Homo sapiens Alpha-aminoadipic semialdehyde dehydrogenase (ALDH7A1) [P49419] (entries 1 to 275 of 1102)

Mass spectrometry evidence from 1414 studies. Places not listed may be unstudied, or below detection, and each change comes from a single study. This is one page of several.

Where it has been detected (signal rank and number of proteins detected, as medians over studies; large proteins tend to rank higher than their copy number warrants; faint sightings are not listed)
- mammary xenograft tumor (Homo sapiens with Mus musculus) | no. 53 of 8100 (1 study)
- kidney tubules | no. 87 of 5000 (1 study)
- skin tumor | no. 100 of 6500 (1 study)
- kidney tubulointerstitium | no. 110 of 6800 (1 study)
- retinal pigment epithelium | no. 110 of 7100 (1 study)
- tubulointerstitium | no. 48 of 1300 (1 study)
- differentiated neurons | no. 77 of 3200 (1 study)
- kidney cortex | no. 110 of 4600 (2 studies, 38 to 180)
- iPSC-derived retinal pigment epithelium | no. 150 of 7600 (1 study)
- hepatocytes | no. 110 of 3500 (7 studies, 84 to 180)
- hepatocyte spheroids | no. 100 of 3200 (3 studies, 100 to 310)
- primary hepatocytes | no. 130 of 4900 (3 studies, 100 to 160)
- medulloblastoma tumor | no. 180 of 8300 (1 study)
- 2-cell embryo | no. 150 of 6100 (1 study)
- germinal vesicle oocytes | no. 160 of 6000 (1 study)
- NCI-H292 cells | no. 92 of 2000 (1 study)
- oocytes | no. 93 of 1900 (1 study)
- pericytes | no. 190 of 6500 (1 study)
- entorhinal cortex | no. 160 of 4800 (1 study)
- medulloblastoma | no. 210 of 7700 (2 studies, 160 to 260)
- brainstem | no. 150 of 4000 (1 study)
- Ewing sarcoma xenograft tumors (Homo sapiens with Mus musculus) | no. 180 of 5600 (1 study)
- CA1 region of hippocampus | no. 180 of 5300 (1 study)
- liver | no. 170 of 4700 (21 studies, middle half 140 to 240)
- meningioma | no. 80 of 1100 (3 studies, 77 to 97)
- prostate cancer organoids | no. 210 of 7100 (1 study)
- differentiated neural progenitor cells | no. 190 of 5900 (1 study)
- kidney | no. 130 of 2700 (10 studies, middle half 86 to 150)
- HBEC3-KT cells | no. 180 of 4600 (1 study)
- pancreatic duct-like organoids | no. 190 of 5200 (2 studies, 180 to 190)
- hippocampus | no. 170 of 4100 (4 studies, 130 to 370)
- olfactory bulb | no. 150 of 3000 (2 studies, 110 to 190)
- glioblastoma tumor | no. 150 of 3100 (1 study)
- brainstem organoids | no. 150 of 3000 (1 study)
- craniopharyngioma | no. 160 of 3600 (1 study)
- iPSC-derived dopaminergic neurons | no. 260 of 8800 (1 study)
- iPSC-derived neural cells | no. 250 of 8300 (1 study)
- OKF6/TERT1 cells | no. 180 of 4100 (1 study)
- H292 cells | no. 110 of 1700 (1 study)
- synovial fibroblasts | no. 220 of 6000 (1 study)
- endometrium | no. 180 of 4000 (1 study)
- choroid plexus organoids | no. 230 of 6300 (1 study)
- perirhinal cortex | no. 200 of 4900 (1 study)
- osteosarcoma cells | no. 260 of 7100 (1 study)
- PNT1A cells | no. 220 of 5300 (1 study)
- honeycomb cyst airway | no. 190 of 3500 (1 study)
- medulla oblongata | no. 170 of 2900 (1 study)
- brain organoids (Homo sapiens with Oropouche virus) | no. 230 of 5200 (1 study)
- WM239A cells | no. 270 of 7200 (1 study)
- iPSC-derived neuronal cells | no. 280 of 7600 (1 study)
- embryoid bodies | no. 280 of 7200 (1 study)
- Huh7 cells (Homo sapiens with MERS coronavirus) | no. 270 of 6900 (1 study)
- TT cells | no. 290 of 8100 (1 study)
- EA.hy926 cells | no. 290 of 7900 (2 studies, 280 to 300)
- D283 Med cells | no. 320 of 9600 (1 study)
- dentate gyrus | no. 230 of 4900 (1 study)
- BT-474 cells | no. 250 of 5800 (4 studies, 200 to 540)
- N/TERT-1 keratinocytes | no. 280 of 6900 (1 study)
- Caco-2 cells | no. 230 of 4500 (7 studies, 97 to 390)
- iPSC-derived astrocytes | no. 280 of 6800 (4 studies, 200 to 420)
- iPSC-derived neural stem cells (Homo sapiens with Dengue virus) | no. 130 of 1500 (1 study)
- iPSC-derived cardiac cells | no. 280 of 6800 (1 study)
- induced neurons | no. 260 of 5900 (5 studies, 130 to 500)
- skin organoid epidermis | no. 290 of 7100 (1 study)
- iris | no. 190 of 2800 (1 study)
- proximal tubular epithelial cells | no. 280 of 6400 (1 study)
- HepaRG cells | no. 170 of 2200 (3 studies, 110 to 230)
- stem cell-derived cerebral organoids | no. 270 of 5600 (1 study)
- NCI-H2030 cells | no. 270 of 5600 (2 studies, 200 to 340)
- patient-derived tumoroids | no. 300 of 6600 (1 study)
- neural stem cells | no. 340 of 8400 (2 studies, 250 to 420)
- blastocyst | no. 280 of 5800 (1 study)
- HCC1937 cells | no. 240 of 4100 (1 study)
- small airway | no. 190 of 2600 (1 study)
- organotypic epidermis | no. 310 of 6700 (1 study)
- osteoblasts | no. 320 of 7100 (1 study)
- cortical organoids | no. 270 of 4800 (5 studies, 160 to 700)
- ovarian clear cell carcinoma cells | no. 300 of 6100 (1 study)
- frontal cortex | no. 230 of 3500 (6 studies, 200 to 380)
- white matter | no. 200 of 2600 (5 studies, 62 to 240)
- NB1 cells | no. 360 of 8300 (2 studies, 280 to 430)
- OVSAHO cells | no. 280 of 5000 (1 study)
- embryonic stem cells | no. 330 of 7100 (6 studies, 300 to 440)
- intestinal epithelial cell monolayers | no. 300 of 5500 (1 study)
- iPSC-derived neurons | no. 330 of 6800 (6 studies, 290 to 480)
- SK-N-BE(2) cells | no. 330 of 6600 (2 studies, 170 to 490)
- pancreatic β-like cell spheroids | no. 200 of 2400 (1 study)
- pericytes (Homo sapiens with Severe acute respiratory syndrome coronavirus 2) | no. 330 of 6500 (1 study)
- pancreatic cancer cell lines | no. 240 of 3500 (1 study)
- giant cell tumor of bone cells | no. 350 of 7000 (1 study)
- enteroids | no. 330 of 6300 (1 study)
- Panc 10.05 cells | no. 310 of 5500 (1 study)
- iPSC-derived neural stem cells (Homo sapiens with Zika virus) | no. 160 of 1500 (1 study)
- MIA PaCa-2 cells | no. 300 of 5100 (13 studies, middle half 200 to 500)
- QBI-293 cells | no. 350 of 7000 (1 study)
- 451Lu cells | no. 270 of 4000 (1 study)
- pericytes (Homo sapiens with Human immunodeficiency virus 1 with Severe acute respiratory syndrome coronavirus 2) | no. 340 of 6500 (1 study)
- prostate | no. 220 of 2500 (3 studies, 190 to 570)
- myospheres | no. 220 of 2500 (1 study)
- colon goblet cells | no. 360 of 6800 (1 study)
- ACH-3P cells | no. 220 of 2600 (1 study)
- temporal artery | no. 280 of 4200 (1 study)
- brain | no. 300 of 4700 (5 studies, 130 to 440)
- LS1034 cells | no. 400 of 7900 (1 study)
- stem cell-derived cardiomyocyte aggregates | no. 280 of 4000 (1 study)
- liver spheroids | no. 270 of 3700 (2 studies, 93 to 460)
- Caco-2 cells (Homo sapiens with Severe acute respiratory syndrome coronavirus 2) | no. 320 of 5100 (4 studies, 220 to 360)
- breast lobules | no. 140 of 900 (1 study)
- pluripotent stem cell-derived neurons | no. 290 of 4100 (1 study)
- right atrium | no. 330 of 5200 (2 studies, 320 to 350)
- tumor | no. 360 of 6200 (1 study)
- LX-2 cells | no. 390 of 7300 (2 studies, 380 to 410)
- MAST109 cells | no. 430 of 8700 (1 study)
- low-grade serous ovarian carcinoma cell lines | no. 340 of 5500 (1 study)
- astrocytes (Homo sapiens with Human immunodeficiency virus 1 with Severe acute respiratory syndrome coronavirus 2) | no. 350 of 5600 (1 study)
- ReN-derived astrocytes | no. 230 of 2300 (1 study)
- HepG2 cells | no. 360 of 6000 (20 studies, middle half 270 to 530)
- occipital artery | no. 310 of 4200 (1 study)
- C-28/I2 cells | no. 300 of 3800 (1 study)
- bone marrow mesenchymal stromal cells | no. 330 of 4800 (2 studies, 250 to 420)
- A549-hACE2 cells | no. 390 of 6700 (1 study)
- ovarian tumor | no. 410 of 7300 (3 studies, 400 to 420)
- 293T cells (Homo sapiens with Severe acute respiratory syndrome coronavirus 2) | no. 420 of 7600 (1 study)
- KYSE-270 cells | no. 440 of 8300 (1 study)
- Calu-3 cells | no. 420 of 7400 (2 studies, 360 to 480)
- Huh7 cells (Homo sapiens with SARS coronavirus) | no. 390 of 6500 (1 study)
- BT12 cells | no. 240 of 2400 (1 study)
- KCNR cells | no. 460 of 8700 (1 study)
- Huh7 cells (Homo sapiens with Severe acute respiratory syndrome coronavirus 2) | no. 380 of 5900 (2 studies, 320 to 440)
- A549-hACE2 cells (Homo sapiens with Severe acute respiratory syndrome coronavirus 2) | no. 410 of 6700 (1 study)
- MCF7 and T47D cells | no. 430 of 7400 (1 study)
- naive pluripotent stem cells | no. 330 of 4300 (1 study)
- adrenal gland | no. 400 of 6300 (3 studies, 330 to 510)
- cerebral organoids | no. 370 of 5400 (9 studies, middle half 260 to 440)
- nasal epithelium ALI culture | no. 330 of 4300 (1 study)
- mammary epithelial and breast cancer cell lines | no. 330 of 4300 (1 study)
- Merkel cell carcinoma xenograft tumor (Homo sapiens with Mus musculus) | no. 520 of 11000 (1 study)
- A2780 cells | no. 400 of 6100 (4 studies, 280 to 690)
- dorsolateral prefrontal cortex | no. 280 of 2800 (1 study)
- telencephalic organoids | no. 400 of 5900 (1 study)
- MDA-MB-468 cells | no. 390 of 5600 (5 studies, 290 to 460)
- Mast97 cells | no. 490 of 8700 (1 study)
- CaOV3 cells | no. 370 of 5000 (1 study)
- astrocytes (Homo sapiens with Severe acute respiratory syndrome coronavirus 2) | no. 390 of 5600 (1 study)
- HFFF-TERT fibroblasts (Homo sapiens with human cytomegalovirus) | no. 400 of 5800 (1 study)
- cultured breast cell line | no. 440 of 6900 (1 study)
- mesangial cells | no. 440 of 6800 (1 study)
- motor cortex | no. 290 of 3000 (1 study)
- MDA-MB-231-LM2 cells | no. 400 of 5600 (1 study)
- left ventricle myocardium | no. 280 of 2700 (3 studies, 240 to 430)
- iPSC-derived neural stem cells | no. 210 of 1500 (1 study)
- neural stem cell spheroids | no. 280 of 2600 (1 study)
- GSC456 glioblastoma stem cells | no. 450 of 7000 (1 study)
- ovary | no. 320 of 3600 (2 studies, 320 to 330)
- SKOV3-IP1 cells | no. 430 of 6300 (1 study)
- nasal epithelium ALI culture (Homo sapiens with Severe acute respiratory syndrome coronavirus 2) | no. 360 of 4300 (1 study)
- MDA-MB-415 cells | no. 350 of 4000 (1 study)
- epithelium overlying fibroblastic foci | no. 280 of 2500 (1 study)
- Calu-3 cells (Homo sapiens with Severe acute respiratory syndrome coronavirus 2) | no. 480 of 7400 (4 studies, 370 to 740)
- induced pluripotent stem cells | no. 460 of 7000 (20 studies, middle half 370 to 540)
- left atrium | no. 410 of 5300 (1 study)
- cerebral cortex | no. 410 of 5500 (5 studies, 150 to 620)
- KM12C cells | no. 460 of 6800 (1 study)
- BT-549 cells | no. 430 of 5900 (4 studies, 210 to 910)
- iPSC-derived podocytes | no. 330 of 3400 (1 study)
- Purkinje cells | no. 330 of 3400 (1 study)
- PSN1 cells | no. 530 of 8900 (1 study)
- valve interstitial cells | no. 500 of 7600 (1 study)
- neural progenitor cells | no. 430 of 5700 (5 studies, 310 to 720)
- nasal mucosa | no. 280 of 2400 (2 studies)
- HFFF2 cells | no. 470 of 6700 (1 study)
- occipital cortex | no. 360 of 3800 (1 study)
- fibroblasts (Homo sapiens with Murine respirovirus) | no. 500 of 7300 (1 study)
- HEK293 Flp-In cells | no. 540 of 8400 (1 study)
- testis | no. 360 of 3900 (2 studies, 340 to 390)
- GAMG cells | no. 480 of 6600 (1 study)
- fibroblasts (Homo sapiens with Human betaherpesvirus 5) | no. 490 of 6900 (1 study)
- glomerulus | no. 250 of 1800 (5 studies, 150 to 280)
- bladder cancer cell lines | no. 410 of 4900 (1 study)
- meninges | no. 310 of 2800 (2 studies, 210 to 410)
- thyroid gland | no. 370 of 4000 (3 studies, 370 to 420)
- placental villi (Homo sapiens with Zika virus) | no. 340 of 3200 (1 study)
- KM12L4a cells | no. 440 of 5600 (1 study)
- induced hepatocytes | no. 460 of 5900 (1 study)
- transplanted colon organoids | no. 410 of 4700 (1 study)
- jejunal enteroids | no. 490 of 6700 (1 study)
- neuroepithelial stem cells | no. 340 of 3200 (1 study)
- PC-3 cells | no. 480 of 6400 (9 studies, middle half 340 to 830)
- ovarian carcinoma | no. 400 of 4400 (1 study)
- mitral valve | no. 330 of 3000 (1 study)
- AC16 cells (Homo sapiens with Severe acute respiratory syndrome coronavirus 2) | no. 400 of 4400 (1 study)
- cerebellar cortex | no. 230 of 1500 (1 study)
- temporal lobe | no. 370 of 3800 (1 study)
- SCC13 cells | no. 400 of 4400 (1 study)
- SK-OV-3 cells | no. 400 of 4400 (4 studies, 360 to 780)
- SW48 cells | no. 350 of 3400 (1 study)
- MNT-1 cells | no. 460 of 5800 (2 studies, 390 to 530)
- parietal cortex | no. 370 of 3700 (1 study)
- myocardium | no. 320 of 2800 (1 study)
- placental villi | no. 350 of 3200 (1 study)
- Flp-In T-REx 293 cells | no. 560 of 8300 (1 study)
- U2OS cells | no. 420 of 4800 (20 studies, middle half 340 to 510)
- ventricular zone | no. 310 of 2600 (1 study)
- diffuse intrinsic pontine glioma cells | no. 320 of 2600 (1 study)
- adrenal medulla | no. 310 of 2400 (1 study)
- hepatic progenitor cells | no. 370 of 3400 (1 study)
- MCF7-TR cells | no. 350 of 3100 (1 study)
- pancreatic stellate cells | no. 410 of 4200 (1 study)
- iPSC-derived myoblasts | no. 480 of 5700 (1 study)
- adipocytes | no. 390 of 3700 (2 studies, 210 to 560)
- iPSC-derived cardiomyocytes | no. 430 of 4600 (8 studies, middle half 390 to 500)
- intrahepatic cholangiocarcinoma cell lines | no. 330 of 2700 (1 study)
- SK-MEL-239 cells | no. 440 of 4700 (1 study)
- MCF10A cells | no. 480 of 5600 (9 studies, middle half 420 to 540)
- PEO1 cells | no. 510 of 6300 (1 study)
- Hs 578T cells | no. 480 of 5600 (2 studies, 470 to 490)
- sweat | no. 200 of 920 (2 studies, 190 to 200)
- 293T cells | no. 470 of 5400 (2 studies, 410 to 540)
- anterior lens capsule | no. 480 of 5500 (1 study)
- high-grade glioma | no. 380 of 3500 (2 studies, 370 to 400)
- Patu-T cells | no. 340 of 2800 (1 study)
- BeWo b30 cells | no. 410 of 4000 (1 study)
- BJ fibroblasts | no. 320 of 2500 (1 study)
- LUHMES cells | no. 450 of 4700 (2 studies, 300 to 600)
- IGROV1 cells | no. 470 of 5200 (1 study)
- fibroblasts | no. 500 of 5700 (6 studies, 270 to 890)
- N/TERT keratinocytes | no. 450 of 4700 (1 study)
- cerebellum | no. 400 of 3700 (5 studies, 230 to 490)
- iPS cells | no. 380 of 3400 (5 studies, 360 to 580)
- internal thoracic artery endothelial cells | no. 360 of 3000 (1 study)
- HK-2 cells (Homo sapiens with Severe acute respiratory syndrome coronavirus 2) | no. 430 of 4300 (1 study)
- C3A cells | no. 390 of 3400 (1 study)
- dental pulp | no. 200 of 870 (1 study)
- cartilage chondrocytes | no. 370 of 3100 (1 study)
- prefrontal cortex | no. 270 of 1600 (3 studies, 85 to 460)
- right ventricle myocardium | no. 340 of 2600 (1 study)
- pancreatic cancer cells | no. 530 of 6300 (3 studies, 260 to 1900)
- bone marrow mesenchymal stem cells | no. 420 of 4000 (3 studies, 420 to 1100)
- CHME3 cells | no. 410 of 3800 (1 study)
- LM3 cells | no. 490 of 5300 (1 study)
- HFFF-TERT fibroblasts | no. 560 of 6900 (2 studies, 460 to 660)
- NIH:OVCAR-3 cells | no. 480 of 4900 (1 study)
- left ventricle | no. 480 of 5000 (5 studies, 300 to 570)
- iPSC-derived cortical neurons | no. 500 of 5500 (2 studies, 500 to 510)
- retina | no. 440 of 4100 (2 studies, 280 to 590)
- trophoblast stem cells | no. 490 of 5200 (2 studies, 320 to 670)
- frontal lobe | no. 370 of 3000 (1 study)
- HLE-B3 cells | no. 460 of 4600 (1 study)
- hippocampal graft (Homo sapiens with Mus musculus) | no. 600 of 7600 (1 study)
- DKFZ-BT66 cells | no. 520 of 5700 (1 study)
- VCaP cells | no. 540 of 6300 (2 studies, 470 to 610)
- SNU-C5 cells (Homo sapiens with Escherichia coli) | no. 660 of 9100 (1 study)
- HSMM-C3 cells | no. 440 of 4100 (1 study)
- NBL-S cells | no. 430 of 3900 (1 study)
- podocytes | no. 360 of 2700 (2 studies, 300 to 410)
- urothelial tumor cells | no. 420 of 3700 (1 study)
- substantia nigra | no. 400 of 3200 (4 studies, 240 to 600)
- T47D cells | no. 460 of 4300 (8 studies, middle half 240 to 590)
- teratoma | no. 410 of 3400 (1 study)
- dermal lymphatic endothelial cells | no. 480 of 4600 (1 study)
- olfactory neuroepithelial cells | no. 380 of 2900 (1 study)
- thoracic aorta | no. 580 of 6800 (1 study)
- trigeminal ganglion | no. 340 of 2300 (1 study)
- KM12SM cells | no. 590 of 6700 (1 study)
- hESC-derived organoids | no. 610 of 7200 (1 study)
- SNU-C5 cells | no. 640 of 8000 (1 study)
- A549 cells (Homo sapiens with Influenza B virus) | no. 530 of 5300 (1 study)
- HepAD38 cells | no. 480 of 4400 (1 study)
- 1321N1 cells | no. 760 of 11000 (1 study)
- HEK293A cells | no. 480 of 4400 (1 study)
- SK-MEL-2 cells | no. 590 of 6600 (1 study)
- synovial membrane | no. 610 of 7000 (1 study)
- SK-MEL-28 cells | no. 620 of 7000 (2 studies, 590 to 640)
- iPSC-derived endothelial cells | no. 600 of 6700 (1 study)
- hTERT RPE-1 cells | no. 620 of 7100 (3 studies, 500 to 990)